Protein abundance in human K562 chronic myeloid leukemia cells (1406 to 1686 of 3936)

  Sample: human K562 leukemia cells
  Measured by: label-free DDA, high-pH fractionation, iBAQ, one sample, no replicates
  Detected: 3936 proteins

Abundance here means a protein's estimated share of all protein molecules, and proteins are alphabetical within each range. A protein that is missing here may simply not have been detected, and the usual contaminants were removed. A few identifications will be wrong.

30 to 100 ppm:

| Gene | Description |
| --- | --- |
| AAAS | Aladin |
| AATF | Protein AATF |
| ABI1 | Abl interactor 1 |
| ACAA2 | 3-ketoacyl-CoA thiolase, mitochondrial |
| ACIN1 | Apoptotic chromatin condensation inducer in the nucleus |
| ACSF3 | Malonate--CoA ligase ACSF3, mitochondrial |
| ADD2 | Beta-adducin |
| AGFG1 | Arf-GAP domain and FG repeat-containing protein 1 |
| AGPAT5 | 1-acyl-sn-glycerol-3-phosphate acyltransferase epsilon |
| AGPS | Alkyldihydroxyacetonephosphate synthase, peroxisomal |
| AHCYL1/AHCYL2 | S-adenosylhomocysteine hydrolase-like protein 1 |
| AK4 | Adenylate kinase 4, mitochondrial |
| AK6 | Adenylate kinase isoenzyme 6 |
| AKR7A2 | Aflatoxin B1 aldehyde reductase member 2 |
| ALDH2 | Aldehyde dehydrogenase, mitochondrial |
| ANKMY2 | Ankyrin repeat and MYND domain-containing protein 2 |
| ANXA6 | Annexin A6 |
| APTX | Aprataxin |
| ARHGEF1 | Rho guanine nucleotide exchange factor 1 |
| ARMC6 | Armadillo repeat-containing protein 6 |
| ARPC1B | Actin related protein 2/3 complex subunit 1B |
| ATG3 | Ubiquitin-like-conjugating enzyme ATG3 |
| ATL3 | Atlastin-3 |
| AUP1 | Lipid droplet-regulating VLDL assembly factor AUP1 |
| AURKB | Aurora kinase B |
| B4DXB9 | Serine--tRNA ligase, mitochondrial |
| BLMH | Bleomycin hydrolase |
| BOD1L1 | Biorientation of chromosomes in cell division protein 1-like 1 |
| BORCS7 | BLOC-1-related complex subunit 7 |
| BTF3L4 | Transcription factor BTF3 homolog 4 |
| BTK | Tyrosine-protein kinase BTK |
| C5orf22 | UPF0489 protein C5orf22 |
| CAB39 | Calcium-binding protein 39 |
| CAPG | Macrophage-capping protein |
| CBFA2T3 | Protein CBFA2T3 |
| CCAR1 | Cell division cycle and apoptosis regulator protein 1 |
| CCM2 | Cerebral cavernous malformations 2 protein |
| CCNK | Cyclin-K |
| CDC27 | Cell division cycle protein 27 homolog |
| CDC73 | Parafibromin |
| CDK4 | Cyclin-dependent kinase 4 |
| CDK6 | Cyclin-dependent kinase 6 |
| CHAC2 | Glutathione-specific gamma-glutamylcyclotransferase 2 |
| CHD4 | Chromodomain-helicase-DNA-binding protein 4 |
| CHMP1A | Charged multivesicular body protein 1A |
| CIAPIN1 | Anamorsin |
| CLIC4 | Chloride intracellular channel protein 4 |
| CNOT1 | CCR4-NOT transcription complex subunit 1 |
| CNOT9 | CCR4-NOT transcription complex subunit 9 |
| CNPY3 | Protein canopy homolog 3 |
| COIL | Coilin |
| COMMD9 | COMM domain-containing protein 9 |
| COPE | Coatomer subunit epsilon |
| COPS5 | COP9 signalosome complex subunit 5 |
| CORO7 | Coronin-7 |
| CPNE3 | Copine-3 |
| CPSF1 | Cleavage and polyadenylation specificity factor subunit 1 |
| DCPS | m7GpppX diphosphatase |
| DDX42 | ATP-dependent RNA helicase DDX42 |
| DHX30 | ATP-dependent RNA helicase DHX30 |
| DIAPH1 | Protein diaphanous homolog 1 |
| DIMT1 | Dimethyladenosine transferase |
| DNAJC17 | DnaJ homolog subfamily C member 17 |
| DNAJC5 | DnaJ homolog subfamily C member 5 |
| DOHH | Deoxyhypusine hydroxylase |
| DTYMK | Thymidylate kinase |
| DYNC1H1 | Cytoplasmic dynein 1 heavy chain 1 |
| ECI2 | Enoyl-CoA delta isomerase 2 |
| ELAC2 | Zinc phosphodiesterase ELAC protein 2 |
| EMC8 | ER membrane protein complex subunit 8 |
| EPB41 | Protein 4.1 |
| EPB41L3 | Band 4.1-like protein 3 |
| EWSR1 | RNA-binding protein EWS |
| EXOSC10 | Exosome complex component 10 |
| EXOSC2 | Exosome complex component RRP4 |
| EXOSC3 | Exosome complex component RRP40 |
| FAF2 | FAS-associated factor 2 |
| FASTKD1 | FAST kinase domain-containing protein 1, mitochondrial |
| FDXR | NADPH:adrenodoxin oxidoreductase, mitochondrial |
| FECH | Ferrochelatase, mitochondrial |
| FKBP1A | Peptidyl-prolyl cis-trans isomerase FKBP1A |
| FLAD1 | FAD synthase |
| FUBP3 | Far upstream element-binding protein 3 |
| FXR1 | RNA-binding protein FXR1 |
| GEMIN5 | Gem-associated protein 5 |
| GFPT1 | Glutamine--fructose-6-phosphate aminotransferase [isomerizing] 1 |
| GGPS1 | Geranylgeranyl pyrophosphate synthase |
| GLB1 | Beta-galactosidase |
| GMPPA | Mannose-1-phosphate guanylyltransferase regulatory subunit alpha |
| GMPR | GMP reductase 1 |
| GNPDA1/GNPDA2 | Glucosamine-6-phosphate deaminase 1 |
| GNPNAT1 | Glucosamine 6-phosphate N-acetyltransferase |
| GTF2B | Transcription initiation factor IIB |
| GTPBP4 | GTP-binding protein 4 |
| GYG1 | Glycogenin-1 |
| HAX1 | HCLS1-associated protein X-1 |
| HK1 | Hexokinase-1 |
| HMBOX1 | Homeobox-containing protein 1 |
| HSF1 | Heat shock factor protein 1 |
| IDE | Insulin-degrading enzyme |
| IDH3G | Isocitrate dehydrogenase [NAD] subunit gamma, mitochondrial |
| IGF2BP3 | Insulin-like growth factor 2 mRNA-binding protein 3 |
| IGF2R | Cation-independent mannose-6-phosphate receptor |
| IMPA1 | Inositol monophosphatase 1 |
| IMPDH1 | Inosine-5'-monophosphate dehydrogenase 1 |
| IRAK1 | Interleukin-1 receptor-associated kinase 1 |
| IWS1 | Protein IWS1 homolog |
| KDM1A | Lysine-specific histone demethylase 1A |
| KEAP1 | Kelch-like ECH-associated protein 1 |
| KIF11 | Kinesin-like protein KIF11 |
| KIF5B | Kinesin-1 heavy chain |
| KLHDC4 | Kelch domain-containing protein 4 |
| LAMTOR3 | Ragulator complex protein LAMTOR3 |
| LARP1 | La-related protein 1 |
| LARP7 | La-related protein 7 |
| LCLAT1 | Lysocardiolipin acyltransferase 1 |
| LMAN1 | Protein ERGIC-53 |
| LPXN | Leupaxin |
| LRWD1 | Leucine-rich repeat and WD repeat-containing protein 1 |
| LZIC | Protein LZIC |
| MAVS | Mitochondrial antiviral-signaling protein |
| MCRIP1 | Mapk-regulated corepressor-interacting protein 1 |
| MDN1 | Midasin |
| MKI67 | Proliferation marker protein Ki-67 |
| MMTAG2 | Multiple myeloma tumor-associated protein 2 |
| MND1 | Meiotic nuclear division protein 1 homolog |
| MORF4L1 | Mortality factor 4-like protein 1 |
| MOV10 | Helicase MOV-10 |
| MPI | Mannose-6-phosphate isomerase |
| MPST | 3-mercaptopyruvate sulfurtransferase |
| MRPL20 | Large ribosomal subunit protein bL20m |
| MRPL22 | Large ribosomal subunit protein uL22m |
| MRPL37 | Large ribosomal subunit protein mL37 |
| MRPL40 | Large ribosomal subunit protein mL40 |
| MRPL44 | Large ribosomal subunit protein mL44 |
| MRPL50 | Large ribosomal subunit protein mL50 |
| MRPS17 | Small ribosomal subunit protein uS17m |
| MRPS18B | Small ribosomal subunit protein mS40 |
| MRPS35 | Small ribosomal subunit protein mS35 |
| MSH2 | DNA mismatch repair protein Msh2 |
| MTA1 | Metastasis-associated protein MTA1 |
| MTFP1 | Mitochondrial fission process protein 1 |
| MTHFD1L | Monofunctional C1-tetrahydrofolate synthase, mitochondrial |
| MYBBP1A | Myb-binding protein 1A |
| MYH10 | Myosin-10 |
| NAA50 | N-alpha-acetyltransferase 50 |
| NADK2 | NAD kinase 2, mitochondrial |
| NAPRT | Nicotinate phosphoribosyltransferase |
| NCAPG | Condensin complex subunit 3 |
| NCOA5 | Nuclear receptor coactivator 5 |
| NDUFA10 | NADH dehydrogenase [ubiquinone] 1 alpha subcomplex subunit 10, mitochondrial |
| NDUFA9 | NADH dehydrogenase [ubiquinone] 1 alpha subcomplex subunit 9, mitochondrial |
| NELFA | Negative elongation factor A |
| NHLRC2 | NHL repeat-containing protein 2 |
| NIF3L1 | NIF3-like protein 1 |
| NIP7 | 60S ribosome subunit biogenesis protein NIP7 homolog |
| NLE1 | Notchless protein homolog 1 |
| NMD3 | 60S ribosomal export protein NMD3 |
| NME3 | Nucleoside diphosphate kinase 3 |
| NOB1 | RNA-binding protein NOB1 |
| NOP2 | 28S rRNA (cytosine(4447)-C(5))-methyltransferase |
| NPTN | Neuroplastin |
| NQO2 | Ribosyldihydronicotinamide dehydrogenase [quinone] |
| NR2C2AP | Nuclear receptor 2C2-associated protein |
| NUDT16 | U8 snoRNA-decapping enzyme |
| NUDT9 | ADP-ribose pyrophosphatase, mitochondrial |
| NUP133 | Nuclear pore complex protein Nup133 |
| NUP155 | Nuclear pore complex protein Nup155 |
| NUP210 | Nuclear pore membrane glycoprotein 210 |
| OGT | UDP-N-acetylglucosamine--peptide N-acetylglucosaminyltransferase 110 kDa subunit |
| OK/KNS-cl.6 | Ribosomal protein S2 |
| ORMDL3 | ORM1-like protein 3 |
| OSTF1 | Osteoclast-stimulating factor 1 |
| OTUD6B | Deubiquitinase OTUD6B |
| P4HA1 | Prolyl 4-hydroxylase subunit alpha-1 |
| PAIP1 | Polyadenylate-binding protein-interacting protein 1 |
| PALS2 | Protein PALS2 |
| PBX2 | Pre-B-cell leukemia transcription factor 2 |
| PCK2 | Phosphoenolpyruvate carboxykinase [GTP], mitochondrial |
| PCYT1A/PCYT1B | Choline-phosphate cytidylyltransferase A |
| PDCD11 | Protein RRP5 homolog |
| PDE12 | 2',5'-phosphodiesterase 12 |
| PDS5A | Sister chromatid cohesion protein PDS5 homolog A |
| PES1 | Pescadillo homolog |
| PFKM | ATP-dependent 6-phosphofructokinase, muscle type |
| PGRMC1 | Membrane-associated progesterone receptor component 1 |
| PKP3 | Plakophilin-3 |
| PLD3 | 5'-3' exonuclease PLD3 |
| PLEC | Plectin |
| PLOD3 | Multifunctional procollagen lysine hydroxylase and glycosyltransferase LH3 |
| PLPBP | Pyridoxal phosphate homeostasis protein |
| PMPCA | Mitochondrial-processing peptidase subunit alpha |
| POLA2 | DNA polymerase alpha subunit B |
| POLD2 | DNA polymerase delta subunit 2 |
| POLR1F | DNA-directed RNA polymerase I subunit RPA43 |
| POP5 | Ribonuclease P/MRP protein subunit POP5 |
| PPOX | Protoporphyrinogen oxidase |
| PPP6R3 | Serine/threonine-protein phosphatase 6 regulatory subunit 3 |
| PREB | Guanine nucleotide-exchange factor SEC12 |
| PRPF40A | Pre-mRNA-processing factor 40 homolog A |
| PSMC3 | 26S proteasome regulatory subunit 6A |
| PSMD10 | 26S proteasome non-ATPase regulatory subunit 10 |
| PSMD8 | 26S proteasome non-ATPase regulatory subunit 8 |
| PTCD3 | Small ribosomal subunit protein mS39 |
| PTP4A2/PTP4A1 | Protein tyrosine phosphatase type IVA 2 |
| PTPMT1 | Phosphatidylglycerophosphatase and protein-tyrosine phosphatase 1 |
| PTPN11 | Tyrosine-protein phosphatase non-receptor type 11 |
| PUM1 | Pumilio homolog 1 |
| PUS7 | Pseudouridylate synthase 7 homolog |
| PWP2 | Periodic tryptophan protein 2 homolog |
| QPCTL | Glutaminyl-peptide cyclotransferase-like protein |
| QTRT1 | Queuine tRNA-ribosyltransferase catalytic subunit 1 |
| RABL6 | Rab-like protein 6 |
| RANBP2 | E3 SUMO-protein ligase RanBP2 |
| RBM10 | RNA-binding protein 10 |
| RBM12 | RNA-binding protein 12 |
| RCL1 | RNA 3'-terminal phosphate cyclase-like protein |
| RCOR1 | REST corepressor 1 |
| RDH13 | Retinol dehydrogenase 13 |
| RDX | Radixin |
| RECQL | ATP-dependent DNA helicase Q1 |
| RER1 | Protein RER1 |
| RMDN3 | Regulator of microtubule dynamics protein 3 |
| RO60 | RNA-binding protein RO60 |
| RPS15A | Small ribosomal subunit protein uS8 |
| RPS6KA1 | Ribosomal protein S6 kinase alpha-1 |
| RPUSD2 | Pseudouridylate synthase RPUSD2 |
| RRBP1 | Ribosome-binding protein 1 |
| RTRAF | RNA transcription, translation and transport factor protein |
| SDAD1 | Protein SDA1 homolog |
| SEC63 | Translocation protein SEC63 homolog |
| SEPT7 | Septin-7 |
| SERPINB9 | Serpin B9 |
| SMAP1 | Stromal membrane-associated protein 1 |
| SMARCC2 | SWI/SNF complex subunit SMARCC2 |
| SMARCE1 | SWI/SNF-related matrix-associated actin-dependent regulator of chromatin subfamily E member 1 |
| SMC3 | Structural maintenance of chromosomes protein 3 |
| SMC4 | Structural maintenance of chromosomes protein 4 |
| SNRNP48 | U11/U12 small nuclear ribonucleoprotein 48 kDa protein |
| SNRNP70 | U1 small nuclear ribonucleoprotein 70 kDa |
| SOAT1 | Sterol O-acyltransferase 1 |
| SPTBN1 | Spectrin beta chain, non-erythrocytic 1 |
| STAM | Signal transducing adapter molecule 1 |
| STRN | Striatin |
| TCERG1 | Transcription elongation regulator 1 |
| TERF2IP | Telomeric repeat-binding factor 2-interacting protein 1 |
| TFB2M | Dimethyladenosine transferase 2, mitochondrial |
| TFDP1 | Transcription factor Dp-1 |
| THOC6 | THO complex subunit 6 |
| THOC7 | THO complex subunit 7 |
| TM9SF2 | Transmembrane 9 superfamily member 2 |
| TMEM106B | Transmembrane protein 106B |
| TMEM43 | Transmembrane protein 43 |
| TNPO3 | Transportin-3 |
| TOR1AIP1 | Torsin-1A-interacting protein 1 |
| TPP1 | Tripeptidyl-peptidase 1 |
| TRADD | Tumor necrosis factor receptor type 1-associated DEATH domain protein |
| TRIM25 | E3 ubiquitin/ISG15 ligase TRIM25 |
| TSC22D4 | TSC22 domain family protein 4 |
| TSG101 | Tumor susceptibility gene 101 protein |
| TUBB3 | Tubulin beta-3 chain |
| TUBG1/TUBG2 | Tubulin gamma-1 chain |
| TXLNA | Alpha-taxilin |
| UBE2G2 | Ubiquitin-conjugating enzyme E2 G2 |
| UBE2Z | Ubiquitin-conjugating enzyme E2 Z |
| UBE3D | E3 ubiquitin-protein ligase E3D |
| UFL1 | E3 UFM1-protein ligase 1 |
| UFSP2 | Ufm1-specific protease 2 |
| UNC13D | Protein unc-13 homolog D |
| UNC45A | Protein unc-45 homolog A |
| UTP14A | U3 small nucleolar RNA-associated protein 14 homolog A |
| UTP15 | U3 small nucleolar RNA-associated protein 15 homolog |
| VCPIP1 | Deubiquitinating protein VCPIP1 |
| VPS28 | Vacuolar protein sorting-associated protein 28 homolog |
| WBP2 | WW domain-binding protein 2 |
| WDR18 | WD repeat-containing protein 18 |
| WDR3 | WD repeat-containing protein 3 |
| XPO7 | Exportin-7 |
| XRN2 | 5'-3' exoribonuclease 2 |
| ZFAND6 | AN1-type zinc finger protein 6 |
| ZNF598 | E3 ubiquitin-protein ligase ZNF598 |